Title: Cell-surface glycoproteins of human MIA PaCa-2 pancreatic cancer cells [1-223 of 1343]

MIA PaCa-2 pancreatic cancer cells were fed the azide-bearing sugar Ac4ManNAz, which is built into sialic acids on cell-surface glycoproteins. The azide groups were then reacted with alkyne-biotin, and the labeled proteins were enriched on streptavidin and identified by mass spectrometry.

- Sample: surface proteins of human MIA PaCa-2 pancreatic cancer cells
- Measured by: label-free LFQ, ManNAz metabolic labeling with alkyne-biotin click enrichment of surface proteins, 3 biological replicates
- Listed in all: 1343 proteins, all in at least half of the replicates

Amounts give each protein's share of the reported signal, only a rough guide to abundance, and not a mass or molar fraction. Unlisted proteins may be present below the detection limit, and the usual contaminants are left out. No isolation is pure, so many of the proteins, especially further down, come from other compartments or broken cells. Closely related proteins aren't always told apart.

CD44 antigen (CD44): 15%, annotated in: cell membrane and cell projection; Amino acid transporter heavy chain SLC3A2 (SLC3A2): 7.3%, annotated in: apical cell membrane and cell membrane; Transferrin receptor protein 1 (TFRC): 4.6%, annotated in: cell membrane and melanosome; Podocalyxin (PODXL): 4%, annotated in: apical cell membrane and cell projection; Basigin (BSG): 3%, annotated in: melanosome and cell membrane; Integrin beta-1 (ITGB1): 2.3%, annotated in: cell membrane and cell projection; Integrin alpha-3 (ITGA3): 1.9%, annotated in: cell membrane and cell projection; Epidermal growth factor receptor (EGFR): 1.7%, annotated in: cell membrane and endoplasmic reticulum; Ephrin type-A receptor 2 (EPHA2): 1.6%, annotated in: cell membrane and cell projection; Large neutral amino acids transporter small subunit 1 (SLC7A5): 1.5%, annotated in: apical cell membrane and cell membrane; Sodium/potassium-transporting ATPase subunit alpha-1 (ATP1A1): 1.4%, annotated in: cell membrane and basolateral cell membrane.
Endothelin-converting enzyme 1 (ECE1): 1.3%, annotated in: cell membrane; ADP/ATP translocase 3 (SLC25A6): 1.3%, annotated in: mitochondrion and membrane; Sodium/potassium-transporting ATPase subunit beta-3 (ATP1B3): 1.1%, annotated in: apical cell membrane and basolateral cell membrane; Tubulin alpha-1C chain (TUBA1C): 1.1%, annotated in: cytoplasm and cytoskeleton; Integrin alpha-V (ITGAV): 0.88%, annotated in: cell membrane and cell junction; Tubulin beta-4B chain (TUBB4B): 0.87%, annotated in: cytoplasm and cytoskeleton; Integrin beta-4 (ITGB4): 0.86%, annotated in: cell membrane and cell junction; Anion exchange protein (SLC4A7): 0.84%; Actin, cytoplasmic 1 (ACTB): 0.76%, annotated in: cytoplasm and cytoskeleton; CD109 antigen (CD109): 0.67%, annotated in: cell membrane; Metal cation symporter ZIP14 (SLC39A14): 0.64%, annotated in: cell membrane and apical cell membrane.
Ubiquitin-ribosomal protein eS31 fusion protein (RPS27A/UBC): 0.63%, annotated in: cytoplasm and nucleus; Adhesion G protein-coupled receptor E5 (ADGRE5): 0.61%, annotated in: cell membrane and secreted; Anion exchange protein 2 (SLC4A2): 0.61%, annotated in: apical cell membrane and basolateral cell membrane; DNA-dependent protein kinase catalytic subunit (PRKDC): 0.6%, annotated in: nucleus and nucleolus; Plexin-A1 (PLXNA1): 0.59%, annotated in: cell membrane; Solute carrier family 25 member 3 (SLC25A3): 0.57%; Glyceraldehyde-3-phosphate dehydrogenase (GAPDH): 0.51%, annotated in: cytoplasm and cytosol; Poliovirus receptor (PVR): 0.5%, annotated in: cell membrane and secreted; Nicastrin (NCSTN): 0.49%, annotated in: membrane and cytoplasmic vesicle membrane; Dystroglycan 1 (DAG1): 0.47%, annotated in: secreted and extracellular space; Receptor-type tyrosine-protein phosphatase alpha (PTPRA): 0.47%, annotated in: cell membrane and cell junction.
Equilibrative nucleoside transporter 1 (SLC29A1): 0.45%, annotated in: basolateral cell membrane and apical cell membrane; Low-density lipoprotein receptor (LDLR): 0.43%, annotated in: cell membrane and membrane; Integrin beta-6 (ITGB6): 0.43%, annotated in: cell membrane and cell junction; Insulin-like growth factor 1 receptor (IGF1R): 0.37%, annotated in: cell membrane; CUB domain-containing protein 1 (CDCP1): 0.36%, annotated in: cell membrane and secreted; Sodium-coupled neutral amino acid symporter 2 (SLC38A2): 0.34%, annotated in: cell membrane; Histone H1.2 (H1-2/H1-4): 0.34%, annotated in: nucleus and chromosome; Tyrosine-protein kinase receptor UFO (AXL): 0.33%, annotated in: cell membrane; Discoidin domain-containing receptor 2 (DDR2): 0.33%, annotated in: cell membrane; CD151 antigen (CD151): 0.33%, annotated in: cell membrane; Neutral amino acid transporter B(0) (SLC1A5): 0.31%, annotated in: cell membrane and melanosome.
Stalled ribosome sensor GCN1 (GCN1): 0.31%, annotated in: cytoplasm; Insulin receptor (INSR): 0.3%, annotated in: cell membrane and late endosome; Integrin alpha-5 (ITGA5): 0.3%, annotated in: cell membrane and cell junction; ADP/ATP translocase 2 (SLC25A5): 0.3%, annotated in: mitochondrion and membrane; Keratin, type II cytoskeletal 8 (KRT8): 0.3%, annotated in: cytoplasm and nucleus; Syndecan-1 (SDC1): 0.29%, annotated in: membrane and secreted; CD99 antigen (CD99): 0.28%, annotated in: membrane; Endoglin (ENG): 0.28%, annotated in: cell membrane; 5'-nucleotidase (NT5E): 0.27%, annotated in: cell membrane; Protocadherin-1 (PCDH1): 0.25%, annotated in: cell junction and cell membrane; Leucyl-cystinyl aminopeptidase (LNPEP): 0.25%, annotated in: cell membrane and secreted.
Elongation factor Tu, mitochondrial (TUFM): 0.24%, annotated in: mitochondrion; Integrin alpha-6 (ITGA6): 0.23%, annotated in: cell membrane; Pyruvate carboxylase, mitochondrial (PC): 0.23%, annotated in: mitochondrion; Very-long-chain 3-oxoacyl-CoA reductase (HSD17B12): 0.22%, annotated in: endoplasmic reticulum; HLA class I histocompatibility antigen, A alpha chain (HLA-A): 0.21%, annotated in: cell membrane and endoplasmic reticulum; Receptor tyrosine-protein kinase erbB-2 (ERBB2): 0.2%, annotated in: cell membrane and cell projection; Sodium-dependent multivitamin transporter (SLC5A6): 0.19%, annotated in: cell membrane and apical cell membrane; Neural cell adhesion molecule L1 (L1CAM): 0.19%, annotated in: cell membrane and cell projection; Neuroplastin (NPTN): 0.19%, annotated in: cell membrane and postsynaptic density; Small cell adhesion glycoprotein (SMAGP): 0.19%, annotated in: cell membrane and cytoplasmic vesicle membrane; Glutathione hydrolase 1 proenzyme (GGT1/GGT3P/GGT2P): 0.18%, annotated in: cell membrane.
Proton-coupled zinc antiporter SLC30A1 (SLC30A1): 0.18%, annotated in: cell membrane and basolateral cell membrane; Very-long-chain enoyl-CoA reductase (TECR): 0.18%, annotated in: endoplasmic reticulum; Large ribosomal subunit protein uL23 (RPL23A): 0.18%, annotated in: cytoplasm and nucleus; Endothelial protein C receptor (PROCR): 0.18%, annotated in: membrane; Mitochondrial adenyl nucleotide antiporter SLC25A24 (SLC25A24): 0.17%, annotated in: mitochondrion; Receptor-type tyrosine-protein phosphatase zeta (PTPRZ1): 0.17%, annotated in: cell membrane and secreted; Acetyl-CoA acetyltransferase, mitochondrial (ACAT1): 0.17%, annotated in: mitochondrion; Anthrax toxin receptor 2 (ANTXR2): 0.16%, annotated in: cell membrane and endoplasmic reticulum; Piezo-type mechanosensitive ion channel component 1 (PIEZO1): 0.16%, annotated in: endoplasmic reticulum and cell membrane; Amyloid-beta precursor protein (APP): 0.16%, annotated in: cell membrane and membrane; Solute carrier family 2, facilitated glucose transporter member 1 (SLC2A1): 0.16%, annotated in: cell membrane and melanosome.
Cation-independent mannose-6-phosphate receptor (IGF2R): 0.16%, annotated in: Golgi and endosome membrane; Tubulin beta chain (TUBB): 0.16%, annotated in: cytoplasm and cytoskeleton; Choline transporter-like protein 2 (SLC44A2): 0.16%, annotated in: cell membrane and mitochondrion; Plasminogen activator inhibitor 1 (SERPINE1): 0.15%, annotated in: secreted; Sodium/potassium-transporting ATPase subunit beta-1 (ATP1B1): 0.15%, annotated in: cell membrane and apical cell membrane; Sodium-dependent phosphate transporter 1 (SLC20A1): 0.15%, annotated in: cell membrane; Exportin-1 (XPO1): 0.15%, annotated in: cytoplasm and nucleus; ATP synthase F(1) complex subunit alpha, mitochondrial (ATP5F1A): 0.14%, annotated in: mitochondrion and cell membrane; Heat shock protein HSP 90-beta (HSP90AB1): 0.14%, annotated in: cytoplasm and melanosome; Semaphorin-4D (SEMA4D): 0.14%, annotated in: cell membrane; Cytochrome b-c1 complex subunit 2, mitochondrial (UQCRC2): 0.14%, annotated in: mitochondrion.
Small ribosomal subunit protein uS9 (RPS16): 0.13%, annotated in: cytoplasm and nucleus; Receptor-type tyrosine-protein phosphatase F (PTPRF): 0.13%, annotated in: membrane; Small ribosomal subunit protein uS13 (RPS18): 0.13%, annotated in: cytoplasm; Integrin beta-5 (ITGB5): 0.12%, annotated in: cell membrane; Monocarboxylate transporter 4 (SLC16A3): 0.12%, annotated in: cell membrane and basolateral cell membrane; High affinity copper uptake protein 1 (SLC31A1): 0.12%, annotated in: cell membrane and early endosome membrane; Synaptotagmin-1 (SYT1): 0.12%, annotated in: cytoplasmic vesicle and secretory vesicle membrane; Plexin-D1 (PLXND1): 0.12%, annotated in: cell membrane and cell projection; Myelin protein zero-like protein 1 (MPZL1): 0.11%, annotated in: membrane; Receptor-type tyrosine-protein phosphatase eta (PTPRJ): 0.11%, annotated in: cell membrane and cell projection; CD276 antigen (CD276): 0.11%, annotated in: membrane.
Ephrin type-B receptor 2 (EPHB2): 0.1%, annotated in: cell membrane and cell projection; Multidrug resistance-associated protein 1 (ABCC1): 0.1%, annotated in: cell membrane and basolateral cell membrane; CD99 antigen-like protein 2 (CD99L2): 0.1%, annotated in: cell membrane and cell junction; Protein FAM234A (FAM234A): 0.1%, annotated in: membrane; Ephrin-B1 (EFNB1): 0.1%, annotated in: cell membrane and membrane raft; Major prion protein (PRNP): 0.1%, annotated in: cell membrane and Golgi; Peptidyl-prolyl cis-trans isomerase A (PPIA): 0.1%, annotated in: cytoplasm and secreted; Adhesion G-protein coupled receptor G6 (ADGRG6): 0.1%, annotated in: cell membrane; Monocarboxylate transporter 1 (SLC16A1): 0.1%, annotated in: cell membrane and basolateral cell membrane; Ephrin type-B receptor 4 (EPHB4): 0.1%, annotated in: cell membrane; Galectin-1 (LGALS1): 0.099%, annotated in: secreted and extracellular space.
Peroxiredoxin-1 (PRDX1): 0.098%, annotated in: cytoplasm and melanosome; Zinc transporter ZIP10 (SLC39A10): 0.097%, annotated in: cell membrane and apical cell membrane; Exportin-2 (CSE1L): 0.097%, annotated in: cytoplasm and nucleus; Inactive tyrosine-protein kinase 7 (PTK7): 0.096%, annotated in: membrane and cell junction; Small ribosomal subunit protein uS7 (RPS5): 0.094%, annotated in: cytoplasm and nucleus; Solute carrier organic anion transporter family member 4A1 (SLCO4A1): 0.093%, annotated in: cell membrane; Ribonucleoprotein PTB-binding 1 (RAVER1): 0.092%, annotated in: nucleus and cytoplasm; Fatty acid CoA ligase Acsl3 (ACSL3): 0.092%, annotated in: mitochondrion and peroxisome; Scavenger receptor class B member 1 (SCARB1): 0.09%, annotated in: cell membrane and membrane; High affinity cationic amino acid transporter 1 (SLC7A1): 0.09%, annotated in: cell membrane; Nectin-2 (NECTIN2): 0.089%, annotated in: cell membrane.
Alpha-enolase (ENO1): 0.089%, annotated in: cytoplasm and cell membrane; Tumor necrosis factor receptor superfamily member 10B (TNFRSF10B): 0.086%, annotated in: membrane; T-complex protein 1 subunit gamma (CCT3): 0.086%, annotated in: cytoplasm; Actin, alpha cardiac muscle 1 (ACTC1/ACTA1/ACTG2/…): 0.085%, annotated in: cytoplasm and cytoskeleton; Leukocyte surface antigen CD47 (CD47): 0.083%, annotated in: cell membrane; Desmoglein-2 (DSG2): 0.082%, annotated in: cell membrane and cell junction; Retinaldehyde dehydrogenase 3 (ALDH1A3): 0.082%, annotated in: cytoplasm; Zinc transporter ZIP6 (SLC39A6): 0.081%, annotated in: cell membrane and cell projection; Tubulin beta-6 chain (TUBB6): 0.08%, annotated in: cytoplasm and cytoskeleton; Immunoglobulin superfamily member 3 (IGSF3): 0.08%, annotated in: membrane; C-type mannose receptor 2 (MRC2): 0.079%, annotated in: membrane.
Importin-7 (IPO7): 0.079%, annotated in: cytoplasm and nucleus; Small ribosomal subunit protein uS3 (RPS3): 0.078%, annotated in: cytoplasm and nucleus; Histone H2B type 2-E (H2BC21/H2BC3/H2BC17/…): 0.078%, annotated in: nucleus and chromosome; Reduced folate transporter (SLC19A1): 0.077%, annotated in: cell membrane and apical cell membrane; Histone H1.5 (H1-5): 0.077%, annotated in: nucleus and chromosome; Tetraspanin-4 (TSPAN4): 0.076%, annotated in: cell membrane; Prostaglandin F2 receptor negative regulator (PTGFRN): 0.075%, annotated in: endoplasmic reticulum and Golgi; Transmembrane protein 33 (TMEM33): 0.075%, annotated in: endoplasmic reticulum and melanosome; Ephrin type-A receptor 4 (EPHA4): 0.074%, annotated in: cell membrane and cell projection; Multifunctional protein CAD (CAD): 0.074%, annotated in: cytoplasm and nucleus; Protein-L-isoaspartate(D-aspartate) O-methyltransferase (PCMT1): 0.073%, annotated in: cytoplasm and cytosol.
Solute carrier family 2, facilitated glucose transporter member 3 (SLC2A3/SLC2A14): 0.073%, annotated in: cell membrane and perikaryon; Protein diaphanous homolog 1 (DIAPH1): 0.071%, annotated in: cell membrane and cell projection; Cofilin-1 (CFL1): 0.071%, annotated in: nucleus and cytoplasm; Plexin-B2 (PLXNB2): 0.071%, annotated in: cell membrane; Protocadherin gamma-C3 (PCDHGC3): 0.07%, annotated in: cell membrane; Lymphocyte function-associated antigen 3 (CD58): 0.069%, annotated in: cell membrane; Urokinase-type plasminogen activator (PLAU): 0.069%, annotated in: secreted; Inositol 1,4,5-trisphosphate-gated calcium channel ITPR3 (ITPR3): 0.069%, annotated in: endoplasmic reticulum and cytoplasmic vesicle; Cytoplasmic dynein 1 heavy chain 1 (DYNC1H1): 0.068%, annotated in: cytoplasm and cytoskeleton; Metal transporter CNNM4 (CNNM4): 0.068%, annotated in: cell membrane; 14-3-3 protein theta (YWHAQ): 0.067%, annotated in: cytoplasm.
Solute carrier family 12 member 4 (SLC12A4): 0.067%, annotated in: cell membrane; Matrix metalloproteinase-15 (MMP15): 0.067%, annotated in: membrane; Tumor necrosis factor receptor superfamily member 6 (FAS): 0.067%, annotated in: cell membrane and membrane raft; Volume-regulated anion channel subunit LRRC8A (LRRC8A): 0.067%, annotated in: cell membrane and lysosome; Neurotensin receptor type 1 (NTSR1): 0.066%, annotated in: cell membrane and membrane raft; Amyloid beta precursor like protein 2 (APLP2): 0.064%, annotated in: cell membrane and nucleus; Protein ELFN1 (ELFN1): 0.064%, annotated in: membrane and cell projection; Annexin A2 (ANXA2/ANXA2P2): 0.064%, annotated in: secreted and extracellular space; Pentatricopeptide repeat-containing protein 1, mitochondrial (ATP5MF-PTCD1): 0.063%; Volume-regulated anion channel subunit LRRC8D (LRRC8D): 0.063%, annotated in: cell membrane and endoplasmic reticulum; Neuroblast differentiation-associated protein AHNAK (AHNAK): 0.063%, annotated in: nucleus.
ATP synthase mitochondrial F1 complex assembly factor 1 (ATPAF1): 0.062%, annotated in: mitochondrion; Estradiol 17-beta-dehydrogenase 11 (HSD17B11): 0.061%, annotated in: endoplasmic reticulum and lipid droplet; Trifunctional enzyme subunit alpha, mitochondrial (HADHA): 0.061%, annotated in: mitochondrion; Tubulin beta-3 chain (TUBB3): 0.06%, annotated in: cytoplasm and cytoskeleton; Tubulin alpha-1B chain (TUBA1B/TUBA4A): 0.06%, annotated in: cytoplasm and cytoskeleton; Large ribosomal subunit protein eL8 (RPL7A): 0.06%, annotated in: cytoplasm; Importin subunit beta-1 (KPNB1): 0.059%, annotated in: cytoplasm and nucleus; HLA class I histocompatibility antigen, C alpha chain (HLA-C): 0.059%, annotated in: cell membrane and endoplasmic reticulum; Kin of IRRE-like protein 1 (KIRREL1): 0.058%, annotated in: cell membrane; HLA class I histocompatibility antigen, B alpha chain (HLA-B): 0.058%, annotated in: cell membrane and endoplasmic reticulum; Large ribosomal subunit protein eL14 (RPL14): 0.058%, annotated in: cytoplasm.
Basement membrane-specific heparan sulfate proteoglycan core protein (HSPG2): 0.057%, annotated in: secreted and extracellular space; Anoctamin-6 (ANO6): 0.057%, annotated in: cell membrane; Solute carrier family 12 member 7 (SLC12A7): 0.057%, annotated in: cell membrane; Proteasome adapter and scaffold protein ECM29 (ECPAS): 0.057%, annotated in: endoplasmic reticulum and endosome; Protocadherin Fat 1 (FAT1): 0.057%, annotated in: cell membrane and nucleus; Adhesion G protein-coupled receptor L3 (ADGRL3): 0.057%, annotated in: cell membrane and postsynaptic cell membrane; Interleukin-27 receptor subunit alpha (IL27RA): 0.057%, annotated in: membrane; Membrane cofactor protein (CD46): 0.056%, annotated in: cytoplasmic vesicle and secretory vesicle; Thrombospondin type-1 domain-containing protein 1 (THSD1): 0.056%, annotated in: endosome membrane and cell junction; Delta(24)-sterol reductase (DHCR24): 0.055%, annotated in: endoplasmic reticulum and Golgi; Large ribosomal subunit protein eL38 (RPL38): 0.055%, annotated in: cytoplasm.
Tubulin beta-2A chain (TUBB2A): 0.055%, annotated in: cytoplasm and cytoskeleton; RELT-like protein 1 (RELL1): 0.054%, annotated in: cell membrane; Mitochondrial inner membrane protein OXA1L (OXA1L): 0.054%, annotated in: mitochondrion; Podocalyxin-like protein 2 (PODXL2): 0.053%, annotated in: membrane; Solute carrier family 12 member 2 (SLC12A2): 0.053%, annotated in: basolateral cell membrane; Cullin-associated NEDD8-dissociated protein 1 (CAND1): 0.052%, annotated in: cytoplasm and nucleus; Angiotensin-converting enzyme (ACE): 0.051%, annotated in: cell membrane and cytoplasm; 3-ketoacyl-CoA thiolase, mitochondrial (ACAA2): 0.05%, annotated in: mitochondrion; Anoctamin-1 (ANO1): 0.049%, annotated in: apical cell membrane and presynapse; Sodium-coupled neutral amino acid symporter 1 (SLC38A1): 0.048%, annotated in: cell membrane; Cystine/glutamate transporter (SLC7A11): 0.048%, annotated in: cell membrane and cell projection.
Phosphoenolpyruvate carboxykinase [GTP], mitochondrial (PCK2): 0.047%, annotated in: mitochondrion; Small ribosomal subunit protein RACK1 (RACK1): 0.047%, annotated in: cell membrane and cytoplasm; Isocitrate dehydrogenase [NADP], mitochondrial (IDH2): 0.047%, annotated in: mitochondrion; Vesicular integral-membrane protein VIP36 (LMAN2): 0.046%, annotated in: endoplasmic reticulum and Golgi; Junctional adhesion molecule C (JAM3): 0.046%, annotated in: cell membrane and cell junction; ATP-binding cassette sub-family C member 4 (ABCC4): 0.046%, annotated in: basolateral cell membrane and apical cell membrane; Non-selective voltage-gated ion channel VDAC2 (VDAC2): 0.045%, annotated in: mitochondrion and membrane; CD82 antigen (CD82): 0.045%, annotated in: cell membrane and cytoplasmic vesicle; Large ribosomal subunit protein uL15 (RPL27A): 0.045%, annotated in: cytoplasm; Melanotransferrin (MELTF): 0.045%, annotated in: cell membrane; Histone acetyltransferase p300 (EP300): 0.045%, annotated in: cytoplasm and nucleus.
Intermediate conductance calcium-activated potassium channel protein 4 (KCNN4): 0.044%, annotated in: cell membrane and cell projection; Nucleolin (NCL): 0.044%, annotated in: nucleus and nucleolus; Protein transport protein Sec61 subunit beta (SEC61B): 0.043%, annotated in: endoplasmic reticulum; Mitochondrial inner membrane m-AAA protease component AFG3L2 (AFG3L2): 0.042%, annotated in: mitochondrion; Disintegrin and metalloproteinase domain-containing protein 17 (ADAM17): 0.042%, annotated in: cell membrane; Trifunctional enzyme subunit beta, mitochondrial (HADHB): 0.042%, annotated in: mitochondrion and endoplasmic reticulum; Basal cell adhesion molecule (BCAM): 0.042%, annotated in: cell membrane; Disintegrin and metalloproteinase domain-containing protein 15 (ADAM15): 0.041%, annotated in: endomembrane system and cell junction; Nectin-3 (NECTIN3): 0.041%, annotated in: cell membrane and postsynaptic cell membrane; Small ribosomal subunit protein eS8 (RPS8): 0.041%, annotated in: cytoplasm and membrane; E3 ubiquitin-protein ligase TRIM33 (TRIM33): 0.041%, annotated in: nucleus.
Elongation factor 2 (EEF2): 0.04%, annotated in: cytoplasm and nucleus; Sideroflexin-1 (SFXN1): 0.04%, annotated in: mitochondrion; Small ribosomal subunit protein eS25 (RPS25): 0.039%, annotated in: cytoplasm.

CD44, the amino-acid transporter heavy chain SLC3A2, transferrin receptor, integrins and receptor tyrosine kinases (EGFR, EPHA2, AXL, IGF1R) make up much of the top of the list, as expected for sialylated surface proteins. Some abundant intracellular proteins, such as tubulins and mitochondrial carriers, are carried along nonspecifically in the enrichment. Values are each protein's share of the total signal in the sample, not absolute amounts.